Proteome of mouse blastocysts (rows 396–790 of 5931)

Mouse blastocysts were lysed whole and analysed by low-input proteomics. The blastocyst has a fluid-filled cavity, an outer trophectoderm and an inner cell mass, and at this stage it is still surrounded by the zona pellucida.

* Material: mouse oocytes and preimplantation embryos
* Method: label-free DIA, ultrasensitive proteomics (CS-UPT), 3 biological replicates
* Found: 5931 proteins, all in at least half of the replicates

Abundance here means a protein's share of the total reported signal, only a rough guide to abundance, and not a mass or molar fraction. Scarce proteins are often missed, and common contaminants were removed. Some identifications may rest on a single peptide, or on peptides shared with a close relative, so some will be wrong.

* Ruvbl1, RuvB-like 1: 0.047%
* Sfn, 14-3-3 protein sigma: 0.046%
* Tubb2a, Tubulin beta-2A chain: 0.046%
* Top2a, DNA topoisomerase 2-alpha: 0.046%
* Gatd3, Glutamine amidotransferase-like class 1 domain-containing protein 3, mitochondrial: 0.046%
* Mat2a, S-adenosylmethionine synthase isoform type-2: 0.046%
* Rrm2, Ribonucleoside-diphosphate reductase subunit M2: 0.046%
* Snd1, Staphylococcal nuclease domain-containing protein 1: 0.046%
* Akr7a2, Aflatoxin B1 aldehyde reductase member 2: 0.046%
* Mecr, Enoyl-[acyl-carrier-protein] reductase, mitochondrial: 0.045%
* Nup85, Nuclear pore complex protein Nup85: 0.045%
* Acp1, Low molecular weight phosphotyrosine protein phosphatase: 0.045%
* Mcm3, DNA replication licensing factor MCM3: 0.045%
* G3bp1, Ras GTPase-activating protein-binding protein 1: 0.045%
* Nsun2, RNA cytosine C(5)-methyltransferase NSUN2: 0.045%
* Myh9, Myosin-9: 0.045%
* Abcf1, ATP-binding cassette sub-family F member 1: 0.045%
* Vapa, Vesicle-associated membrane protein-associated protein A: 0.045%
* Tmem41b, Transmembrane protein 41B: 0.045%
* Ap2m1, AP-2 complex subunit mu: 0.044%
* Ube2i, SUMO-conjugating enzyme UBC9: 0.044%
* Rars1, Arginine--tRNA ligase, cytoplasmic: 0.044%
* Tubb2b, Tubulin beta-2B chain: 0.044%
* Snx3, Sorting nexin-3: 0.044%
* Cpt2, Carnitine O-palmitoyltransferase 2, mitochondrial: 0.044%
* Tpm3, Tropomyosin alpha-3 chain: 0.043%
* Grhpr, Glyoxylate reductase/hydroxypyruvate reductase: 0.043%
* Pdcd5, Programmed cell death protein 5: 0.043%
* Serpinb5, Serpin B5: 0.043%
* Sh3bgrl3, SH3 domain-binding glutamic acid-rich-like protein 3: 0.043%
* Anp32b, Acidic leucine-rich nuclear phosphoprotein 32 family member B: 0.043%
* Rgn, Regucalcin: 0.043%
* Gsto1, Glutathione S-transferase omega-1: 0.043%
* Actn4, Alpha-actinin-4: 0.043%
* Cycs, Cytochrome c, somatic: 0.043%
* Mcm4, DNA replication licensing factor MCM4: 0.043%
* Srsf6, Serine/arginine-rich splicing factor 6: 0.043%
* St13, Hsc70-interacting protein: 0.043%
* Nop56, Nucleolar protein 56: 0.043%
* Fabp3, Fatty acid-binding protein, heart: 0.042%
* Rps15, Small ribosomal subunit protein uS19: 0.042%
* Pafah1b3, Platelet-activating factor acetylhydrolase IB subunit alpha1: 0.042%
* Rpl10a, Large ribosomal subunit protein uL1: 0.042%
* Capza1, F-actin-capping protein subunit alpha-1: 0.042%
* Miox, Inositol oxygenase: 0.042%
* Eftud2, 116 kDa U5 small nuclear ribonucleoprotein component: 0.042%
* Arcn1, Coatomer subunit delta: 0.041%
* Rcc1, Regulator of chromosome condensation: 0.041%
* G3bp2, Ras GTPase-activating protein-binding protein 2: 0.041%
* Matr3, Matrin-3: 0.041%
* Mcm5, DNA replication licensing factor MCM5: 0.041%
* Uba2, SUMO-activating enzyme subunit 2: 0.041%
* Eif4a2, Eukaryotic initiation factor 4A-II: 0.041%
* Gpi, Glucose-6-phosphate isomerase: 0.041%
* Cse1l, Exportin-2: 0.04%
* Psmc6, 26S proteasome regulatory subunit 10B: 0.04%
* Tpi1, Triosephosphate isomerase: 0.04%
* Eif2a, Eukaryotic translation initiation factor 2A: 0.04%
* Smarca5, SWI/SNF-related matrix-associated actin-dependent regulator of chromatin subfamily A member 5: 0.04%
* Eif6, Eukaryotic translation initiation factor 6: 0.04%
* Gemin5, Gem-associated protein 5: 0.04%
* Apeh, Acylamino-acid-releasing enzyme: 0.04%
* Khdrbs1, KH domain-containing, RNA-binding, signal transduction-associated protein 1: 0.04%
* Aifm1, Apoptosis-inducing factor 1, mitochondrial: 0.04%
* Mcm2, DNA replication licensing factor MCM2: 0.039%
* Mthfd1, C-1-tetrahydrofolate synthase, cytoplasmic: 0.039%
* Atp5me, ATP synthase F(0) complex subunit e, mitochondrial: 0.039%
* Naalad2, N-acetylated-alpha-linked acidic dipeptidase 2: 0.039%
* Elavl1, ELAV-like protein 1: 0.039%
* Fabp5, Fatty acid-binding protein 5: 0.039%
* Lsm3, U6 snRNA-associated Sm-like protein LSm3: 0.039%
* Rangap1, Ran GTPase-activating protein 1: 0.039%
* Top1, DNA topoisomerase 1: 0.039%
* Hadha, Trifunctional enzyme subunit alpha, mitochondrial: 0.039%
* Ube2n, Ubiquitin-conjugating enzyme E2 N: 0.039%
* Dlat, Dihydrolipoyllysine-residue acetyltransferase component of pyruvate dehydrogenase complex, mitochondrial: 0.039%
* Huwe1, E3 ubiquitin-protein ligase HUWE1: 0.039%
* Eif3e, Eukaryotic translation initiation factor 3 subunit E: 0.039%
* Nono, Non-POU domain-containing octamer-binding protein: 0.039%
* Dsp, Desmoplakin: 0.039%
* Calr, Calreticulin: 0.038%
* Vat1, Synaptic vesicle membrane protein VAT-1 homolog: 0.038%
* Kars1, Lysine--tRNA ligase: 0.038%
* Cdc5l, Cell division cycle 5-like protein: 0.038%
* Supt6h, Transcription elongation factor SPT6: 0.038%
* Acadl, Long-chain specific acyl-CoA dehydrogenase, mitochondrial: 0.038%
* Ube2m, NEDD8-conjugating enzyme Ubc12: 0.038%
* Sucla2, Succinate--CoA ligase [ADP-forming] subunit beta, mitochondrial: 0.038%
* Rpl23, Large ribosomal subunit protein uL14: 0.038%
* Srrm2, Serine/arginine repetitive matrix protein 2: 0.038%
* Ybx1, Y-box-binding protein 1: 0.038%
* Ssb, Lupus La protein homolog: 0.038%
* Dync1h1, Cytoplasmic dynein 1 heavy chain 1: 0.038%
* Lrpprc, Leucine-rich PPR motif-containing protein, mitochondrial: 0.038%
* Apoo, MICOS complex subunit Mic26: 0.038%
* Psmd1, 26S proteasome non-ATPase regulatory subunit 1: 0.038%
* Cad, Multifunctional protein CAD: 0.038%
* Psmc4, 26S proteasome regulatory subunit 6B: 0.038%
* Pafah1b1, Platelet-activating factor acetylhydrolase IB subunit beta: 0.038%
* Stoml2, Stomatin-like protein 2, mitochondrial: 0.038%
* Psma3, Proteasome subunit alpha type-3: 0.038%
* Lrrc47, Leucine-rich repeat-containing protein 47: 0.038%
* Zmpste24, CAAX prenyl protease 1 homolog: 0.038%
* Rabl3, Rab-like protein 3: 0.037%
* Cct4, T-complex protein 1 subunit delta: 0.037%
* Srsf9, Serine/arginine-rich splicing factor 9: 0.037%
* Eif2b4, Translation initiation factor eIF2B subunit delta: 0.037%
* Cbr1, Carbonyl reductase [NADPH] 1: 0.037%
* Nap1l4, Nucleosome assembly protein 1-like 4: 0.037%
* Cox6c, Cytochrome c oxidase subunit 6C: 0.037%
* Pdia6, Protein disulfide-isomerase A6: 0.037%
* Ppib, Peptidyl-prolyl cis-trans isomerase B: 0.037%
* Rplp1, Large ribosomal subunit protein P1: 0.037%
* Top2b, DNA topoisomerase 2-beta: 0.037%
* Ctnnb1, Catenin beta-1: 0.037%
* Rac1, Ras-related C3 botulinum toxin substrate 1: 0.037%
* Psmb4, Proteasome subunit beta type-4: 0.037%
* Eif5, Eukaryotic translation initiation factor 5: 0.037%
* Slc3a2, Amino acid transporter heavy chain SLC3A2: 0.036%
* Etf1, Eukaryotic peptide chain release factor subunit 1: 0.036%
* Rab5c, Ras-related protein Rab-5C: 0.036%
* Gm2a, Ganglioside GM2 activator: 0.036%
* Ddx1, ATP-dependent RNA helicase DDX1: 0.036%
* Msh6, DNA mismatch repair protein Msh6: 0.036%
* Mars1, Methionine--tRNA ligase, cytoplasmic: 0.036%
* Msh2, DNA mismatch repair protein Msh2: 0.036%
* Ddx18, ATP-dependent RNA helicase DDX18: 0.036%
* Upf1, Regulator of nonsense transcripts 1: 0.035%
* Eloc, Elongin-C: 0.035%
* Rps29, Small ribosomal subunit protein uS14: 0.035%
* Arpc4, Actin-related protein 2/3 complex subunit 4: 0.035%
* Psmd12, 26S proteasome non-ATPase regulatory subunit 12: 0.035%
* Psmd3, 26S proteasome non-ATPase regulatory subunit 3: 0.035%
* Edc4, Enhancer of mRNA-decapping protein 4: 0.035%
* Tpt1, Translationally-controlled tumor protein: 0.035%
* Chdh, Choline dehydrogenase, mitochondrial: 0.035%
* Dppa2, Developmental pluripotency-associated protein 2: 0.035%
* H2az1/H2az2, Histone H2A.Z: 0.035%
* Ola1, Obg-like ATPase 1: 0.035%
* Pgk1, Phosphoglycerate kinase 1: 0.035%
* Yme1l1, ATP-dependent zinc metalloprotease YME1L1: 0.035%
* Eif3d, Eukaryotic translation initiation factor 3 subunit D: 0.035%
* Galk1, Galactokinase: 0.035%
* Snx2, Sorting nexin-2: 0.035%
* Canx, Calnexin: 0.035%
* Rps17, Small ribosomal subunit protein eS17: 0.035%
* Rpl37, Large ribosomal subunit protein eL37: 0.035%
* Rpn1, Dolichyl-diphosphooligosaccharide--protein glycosyltransferase subunit 1: 0.034%
* Fam151a, Protein FAM151A: 0.034%
* Pls3, Plastin-3: 0.034%
* Snrpd2, Small nuclear ribonucleoprotein Sm D2: 0.034%
* Hist2h2aa1, Histone H2A type 2-A: 0.034%
* Naxe, NAD(P)H-hydrate epimerase: 0.034%
* Dcakd, Dephospho-CoA kinase domain-containing protein: 0.034%
* Cdk1, Cyclin-dependent kinase 1: 0.034%
* Snrpd3, Small nuclear ribonucleoprotein Sm D3: 0.034%
* Ube2v2, Ubiquitin-conjugating enzyme E2 variant 2: 0.034%
* Myo1c, Unconventional myosin-Ic: 0.034%
* Sec23a, Protein transport protein Sec23A: 0.034%
* Vdac1, Non-selective voltage-gated ion channel VDAC1: 0.034%
* Calcoco2, Calcium-binding and coiled-coil domain-containing protein 2: 0.034%
* Pycr3, Pyrroline-5-carboxylate reductase 3: 0.034%
* Mtmr14, Phosphatidylinositol-3,5-bisphosphate 3-phosphatase MTMR14: 0.034%
* Eea1, Early endosome antigen 1: 0.034%
* Eif3l, Eukaryotic translation initiation factor 3 subunit L: 0.034%
* Dkc1, H/ACA ribonucleoprotein complex subunit DKC1: 0.034%
* Igf2bp2, Insulin-like growth factor 2 mRNA-binding protein 2: 0.034%
* Cyc1, Cytochrome c1, heme protein, mitochondrial: 0.034%
* Atp6v1a, V-type proton ATPase catalytic subunit A: 0.034%
* Atp6v1e1, V-type proton ATPase subunit E 1: 0.033%
* Cops4, COP9 signalosome complex subunit 4: 0.033%
* Fbp2, Fructose-1,6-bisphosphatase isozyme 2: 0.033%
* Myo1b, Unconventional myosin-Ib: 0.033%
* Atxn2l, Ataxin-2-like protein: 0.033%
* Polr1c, DNA-directed RNA polymerases I and III subunit RPAC1: 0.033%
* Eif3i, Eukaryotic translation initiation factor 3 subunit I: 0.033%
* Rpl36, Large ribosomal subunit protein eL36: 0.033%
* Rpl36a, Large ribosomal subunit protein eL42: 0.033%
* Srsf4, Serine/arginine-rich splicing factor 4: 0.033%
* Sord, Sorbitol dehydrogenase: 0.033%
* Rpl32, Large ribosomal subunit protein eL32: 0.033%
* Nle1, Notchless protein homolog 1: 0.033%
* Supt5h, Transcription elongation factor SPT5: 0.033%
* Fbxo15, F-box only protein 15: 0.033%
* Pgam1, Phosphoglycerate mutase 1: 0.033%
* Mybbp1a, Myb-binding protein 1A: 0.033%
* Atp5pb, ATP synthase peripheral stalk subunit b, mitochondrial: 0.033%
* Usp14, Ubiquitin carboxyl-terminal hydrolase 14: 0.033%
* Eif4e, Eukaryotic translation initiation factor 4E: 0.033%
* Gabarapl2, Gamma-aminobutyric acid receptor-associated protein-like 2: 0.033%
* Slc25a1, Tricarboxylate transport protein, mitochondrial: 0.033%
* Sf3a1, Splicing factor 3A subunit 1: 0.033%
* Sdhb, Succinate dehydrogenase [ubiquinone] iron-sulfur subunit, mitochondrial: 0.033%
* Taldo1, Transaldolase: 0.032%
* Pc, Pyruvate carboxylase, mitochondrial: 0.032%
* Actr2, Actin-related protein 2: 0.032%
* Abce1, ATP-binding cassette sub-family E member 1: 0.032%
* Snrpg, Small nuclear ribonucleoprotein G: 0.032%
* Lmna, Prelamin-A/C: 0.032%
* Srsf5, Serine/arginine-rich splicing factor 5: 0.032%
* Gtpbp4, GTP-binding protein 4: 0.032%
* Rtcb, RNA-splicing ligase RtcB homolog: 0.032%
* Tpd52l2, Tumor protein D54: 0.032%
* Snrnp200, U5 small nuclear ribonucleoprotein 200 kDa helicase: 0.032%
* Park7, Parkinson disease protein 7 homolog: 0.032%
* Ssrp1, FACT complex subunit SSRP1: 0.031%
* Rps27, Small ribosomal subunit protein eS27: 0.031%
* Puf60, Poly(U)-binding-splicing factor PUF60: 0.031%
* Slc25a4, ADP/ATP translocase 1: 0.031%
* Ccar1, Cell division cycle and apoptosis regulator protein 1: 0.031%
* Oas1d, Inactive 2'-5'-oligoadenylate synthase 1D: 0.031%
* Srpra, Signal recognition particle receptor subunit alpha: 0.031%
* Csde1, Cold shock domain-containing protein E1: 0.031%
* Igf2r, Cation-independent mannose-6-phosphate receptor: 0.031%
* Hcfc1, Host cell factor 1: 0.031%
* Snrpa1, U2 small nuclear ribonucleoprotein A': 0.031%
* Smg7, Nonsense-mediated mRNA decay factor SMG7: 0.031%
* Dstn, Destrin: 0.031%
* Me2, NAD-dependent malic enzyme, mitochondrial: 0.031%
* Cttn, Src substrate cortactin: 0.03%
* Ybx3, Y-box-binding protein 3: 0.03%
* Igf2bp1, Insulin-like growth factor 2 mRNA-binding protein 1: 0.03%
* Rps28, Small ribosomal subunit protein eS28: 0.03%
* Eif1ax, Eukaryotic translation initiation factor 1A, X-chromosomal: 0.03%
* Pitrm1, Presequence protease, mitochondrial: 0.03%
* Krt18, Keratin, type I cytoskeletal 18: 0.03%
* Rpap1, RNA polymerase II-associated protein 1: 0.03%
* Cct5, T-complex protein 1 subunit epsilon: 0.03%
* Tomm70, Mitochondrial import receptor subunit TOM70: 0.03%
* Cd2ap, CD2-associated protein: 0.03%
* Kif11, Kinesin-like protein KIF11: 0.03%
* Dis3, Exosome complex exonuclease RRP44: 0.03%
* Ywhaq, 14-3-3 protein theta: 0.03%
* Sod2, Superoxide dismutase [Mn], mitochondrial: 0.03%
* Psmd8, 26S proteasome non-ATPase regulatory subunit 8: 0.03%
* Pgam5, Serine/threonine-protein phosphatase PGAM5, mitochondrial: 0.03%
* Khdc1a/Khdc1c, KH homology domain-containing protein 1A: 0.03%
* Atp6v0d1, V-type proton ATPase subunit d 1: 0.03%
* Xpo1, Exportin-1: 0.03%
* Hnrnpa0, Heterogeneous nuclear ribonucleoprotein A0: 0.03%
* Nup93, Nuclear pore complex protein Nup93: 0.03%
* Psmd2, 26S proteasome non-ATPase regulatory subunit 2: 0.029%
* Pank3, Pantothenate kinase 3: 0.029%
* Rps27a, Ubiquitin-ribosomal protein eS31 fusion protein: 0.029%
* Fubp1, Far upstream element-binding protein 1: 0.029%
* Cep162, Centrosomal protein of 162 kDa: 0.029%
* Actn3, Alpha-actinin-3: 0.029%
* Ecpas, Proteasome adapter and scaffold protein ECM29: 0.029%
* Hdlbp, Vigilin: 0.029%
* Psmd6, 26S proteasome non-ATPase regulatory subunit 6: 0.029%
* Gss, Glutathione synthetase: 0.029%
* Paxbp1, PAX3- and PAX7-binding protein 1: 0.029%
* Farsa, Phenylalanine--tRNA ligase alpha subunit: 0.029%
* Idh1, Isocitrate dehydrogenase [NADP] cytoplasmic: 0.029%
* Fkbp3, Peptidyl-prolyl cis-trans isomerase FKBP3: 0.029%
* Trap1, Heat shock protein 75 kDa, mitochondrial: 0.029%
* Trim32, E3 ubiquitin-protein ligase TRIM32: 0.029%
* Sec31a, Protein transport protein Sec31A: 0.029%
* Psmd14, 26S proteasome non-ATPase regulatory subunit 14: 0.029%
* Drg1, Developmentally-regulated GTP-binding protein 1: 0.028%
* Snrpa, U1 small nuclear ribonucleoprotein A: 0.028%
* Ndufa4, Cytochrome c oxidase subunit NDUFA4: 0.028%
* Dbnl, Drebrin-like protein: 0.028%
* Arf5, ADP-ribosylation factor 5: 0.028%
* Tpr, Nucleoprotein TPR: 0.028%
* Eif4b, Eukaryotic translation initiation factor 4B: 0.028%
* Dnajc8, DnaJ homolog subfamily C member 8: 0.028%
* Nfatc2ip, NFATC2-interacting protein: 0.028%
* Hgs, Hepatocyte growth factor-regulated tyrosine kinase substrate: 0.028%
* Ipo5, Importin-5: 0.028%
* Pdcd6ip, Programmed cell death 6-interacting protein: 0.028%
* Snrnp70, U1 small nuclear ribonucleoprotein 70 kDa: 0.028%
* Psmd9, 26S proteasome non-ATPase regulatory subunit 9: 0.028%
* Hint1, Adenosine 5'-monophosphoramidase HINT1: 0.028%
* Tomm34, Mitochondrial import receptor subunit TOM34: 0.028%
* Prodh, Proline dehydrogenase 1, mitochondrial: 0.028%
* Akap12, A-kinase anchor protein 12: 0.028%
* Get3, ATPase GET3: 0.028%
* Prpf19, Pre-mRNA-processing factor 19: 0.028%
* Rap1a, Ras-related protein Rap-1A: 0.028%
* Mapre1, Microtubule-associated protein RP/EB family member 1: 0.028%
* Atp5pd, ATP synthase peripheral stalk subunit d, mitochondrial: 0.028%
* Mapk1, Mitogen-activated protein kinase 1: 0.027%
* Atic, Bifunctional purine biosynthesis protein ATIC: 0.027%
* Pank2, Pantothenate kinase 2, mitochondrial: 0.027%
* Strap, Serine-threonine kinase receptor-associated protein: 0.027%
* Tmpo, Lamina-associated polypeptide 2, isoforms beta/delta/epsilon/gamma: 0.027%
* Sumo1, Small ubiquitin-related modifier 1: 0.027%
* Drg2, Developmentally-regulated GTP-binding protein 2: 0.027%
* Ppp2r1b, Serine/threonine-protein phosphatase 2A 65 kDa regulatory subunit A beta isoform: 0.027%
* Map1lc3b, Microtubule-associated protein 1 light chain 3 beta: 0.027%
* Echdc2, Enoyl-CoA hydratase domain-containing protein 2, mitochondrial: 0.027%
* Ddx19a, ATP-dependent RNA helicase DDX19A: 0.027%
* Gart, Trifunctional purine biosynthetic protein adenosine-3: 0.027%
* Pccb, Propionyl-CoA carboxylase beta chain, mitochondrial: 0.027%
* Mfge8, Lactadherin: 0.027%
* Hnrnpul2, Heterogeneous nuclear ribonucleoprotein U-like protein 2: 0.027%
* Etfa, Electron transfer flavoprotein subunit alpha, mitochondrial: 0.027%
* Usp48, Ubiquitin carboxyl-terminal hydrolase 48: 0.027%
* Shmt2, Serine hydroxymethyltransferase, mitochondrial: 0.027%
* Psmd13, 26S proteasome non-ATPase regulatory subunit 13: 0.027%
* U2af2, Splicing factor U2AF 65 kDa subunit: 0.027%
* Kdm2b, Lysine-specific demethylase 2B: 0.027%
* Ddah1, N(G),N(G)-dimethylarginine dimethylaminohydrolase 1: 0.027%
* Eif4g2, Eukaryotic translation initiation factor 4 gamma 2: 0.027%
* Acad9, Complex I assembly factor ACAD9, mitochondrial: 0.027%
* Cyb5r3, NADH-cytochrome b5 reductase 3: 0.027%
* Ythdf3, YTH domain-containing family protein 3: 0.026%
* Dars1, Aspartate--tRNA ligase, cytoplasmic: 0.026%
* Abcf2, ATP-binding cassette sub-family F member 2: 0.026%
* Cyp2s1, Cytochrome P450 2S1: 0.026%
* Glrx, Glutaredoxin-1: 0.026%
* Polr2b, DNA-directed RNA polymerase II subunit RPB2: 0.026%
* Nup214, Nuclear pore complex protein Nup214: 0.026%
* Bcat1, Branched-chain-amino-acid aminotransferase, cytosolic: 0.026%
* Vta1, Vacuolar protein sorting-associated protein VTA1 homolog: 0.026%
* Suz12, Polycomb protein Suz12: 0.026%
* Ahsa1, Activator of 90 kDa heat shock protein ATPase homolog 1: 0.026%
* Aars1, Alanine--tRNA ligase, cytoplasmic: 0.026%
* Nmt1, Glycylpeptide N-tetradecanoyltransferase 1: 0.026%
* Atp5f1d, ATP synthase F(1) complex subunit delta, mitochondrial: 0.026%
* Snx12, Sorting nexin-12: 0.026%
* Spns1, Protein spinster homolog 1: 0.026%
* Tmed9, Transmembrane emp24 domain-containing protein 9: 0.026%
* Cit, Citron Rho-interacting kinase: 0.026%
* Eif3b, Eukaryotic translation initiation factor 3 subunit B: 0.026%
* Sdha, Succinate dehydrogenase [ubiquinone] flavoprotein subunit, mitochondrial: 0.026%
* Eif5a, Eukaryotic translation initiation factor 5A-1: 0.026%
* Eif3h, Eukaryotic translation initiation factor 3 subunit H: 0.026%
* Gldc, Glycine dehydrogenase (decarboxylating), mitochondrial: 0.026%
* Nckap1, Nck-associated protein 1: 0.025%
* Lsm12, Protein LSM12: 0.025%
* Smarcc1, SWI/SNF complex subunit SMARCC1: 0.025%
* Grb2, Growth factor receptor-bound protein 2: 0.025%
* Hars1, Histidine--tRNA ligase, cytoplasmic: 0.025%
* Ubap2, Ubiquitin-associated protein 2: 0.025%
* Ppp1ca, Serine/threonine-protein phosphatase PP1-alpha catalytic subunit: 0.025%
* Vps4a, Vacuolar protein sorting-associated protein 4A: 0.025%
* Psmd4, 26S proteasome non-ATPase regulatory subunit 4: 0.025%
* Pgls, 6-phosphogluconolactonase: 0.025%
* Clic4, Chloride intracellular channel protein 4: 0.025%
* Ddx39a, ATP-dependent RNA helicase DDX39A: 0.025%
* Xrn2, 5'-3' exoribonuclease 2: 0.025%
* Uqcrb, Cytochrome b-c1 complex subunit 7: 0.025%
* Prkcsh, Glucosidase 2 subunit beta: 0.025%
* Uchl3, Ubiquitin carboxyl-terminal hydrolase isozyme L3: 0.025%
* Actr3, Actin-related protein 3: 0.025%
* Rnaset2a/Rnaset2b, Ribonuclease T2-A: 0.025%
* Sf3b3, Splicing factor 3B subunit 3: 0.025%
* Tbc1d15, TBC1 domain family member 15: 0.025%
* Tbrg1, Transforming growth factor beta regulator 1: 0.025%
* Chmp4b, Charged multivesicular body protein 4b: 0.025%
* Ndufs1, NADH-ubiquinone oxidoreductase 75 kDa subunit, mitochondrial: 0.025%
* Ddt, D-dopachrome decarboxylase: 0.025%
* Parp1, Poly [ADP-ribose] polymerase 1: 0.025%
* Guf1, Translation factor Guf1, mitochondrial: 0.025%
* Kbtbd8, Kelch repeat and BTB domain-containing protein 8: 0.025%
* Ogt, UDP-N-acetylglucosamine--peptide N-acetylglucosaminyltransferase 110 kDa subunit: 0.025%
* Iqgap1, Ras GTPase-activating-like protein IQGAP1: 0.025%
* Usp5, Ubiquitin carboxyl-terminal hydrolase 5: 0.025%
* Cul2, Cullin-2: 0.025%
* Hdac1, Histone deacetylase 1: 0.025%
* Eif3f, Eukaryotic translation initiation factor 3 subunit F: 0.025%
* Btf3l4, Transcription factor BTF3 homolog 4: 0.024%
* Cops7a, COP9 signalosome complex subunit 7a: 0.024%
* Prpf8, Pre-mRNA-processing-splicing factor 8: 0.024%
* Dppa3, Developmental pluripotency-associated protein 3: 0.024%
* Prdx6, Peroxiredoxin-6: 0.024%
* Arpc3, Actin-related protein 2/3 complex subunit 3: 0.024%
* Psmb2, Proteasome subunit beta type-2: 0.024%
* Yars1, Tyrosine--tRNA ligase, cytoplasmic: 0.024%
* Cdv3, Protein CDV3: 0.024%
* Samm50, Sorting and assembly machinery component 50 homolog: 0.024%
* Cmpk1, UMP-CMP kinase: 0.024%
* Dbt, Lipoamide acyltransferase component of branched-chain alpha-keto acid dehydrogenase complex, mitochondrial: 0.024%
* Timm44, Mitochondrial import inner membrane translocase subunit TIM44: 0.024%
* Csnk2a1, Casein kinase II subunit alpha: 0.024%
* Utp18, U3 small nucleolar RNA-associated protein 18 homolog: 0.024%
* Psmb5, Proteasome subunit beta type-5: 0.024%
* Ccdc124, Coiled-coil domain-containing protein 124: 0.024%
* Smarce1, SWI/SNF-related matrix-associated actin-dependent regulator of chromatin subfamily E member 1: 0.024%
* Magoh, Protein mago nashi homolog: 0.024%
* Ubr4, E3 ubiquitin-protein ligase UBR4: 0.024%
* Letm1, Mitochondrial proton/calcium exchanger protein: 0.024%
* Pdia4, Protein disulfide-isomerase A4: 0.024%
* Eif3g, Eukaryotic translation initiation factor 3 subunit G: 0.024%
* Naa50, N-alpha-acetyltransferase 50: 0.024%
* Gulo, L-gulonolactone oxidase: 0.024%
* Ldhc, L-lactate dehydrogenase C chain: 0.024%
* Mthfd1l, Monofunctional C1-tetrahydrofolate synthase, mitochondrial: 0.024%
* Tmed10, Transmembrane emp24 domain-containing protein 10: 0.024%
* Usp7, Ubiquitin carboxyl-terminal hydrolase 7: 0.024%
* Ap2b1, AP-2 complex subunit beta: 0.024%
* Nln, Neurolysin, mitochondrial: 0.024%
* Glud1, Glutamate dehydrogenase 1, mitochondrial: 0.024%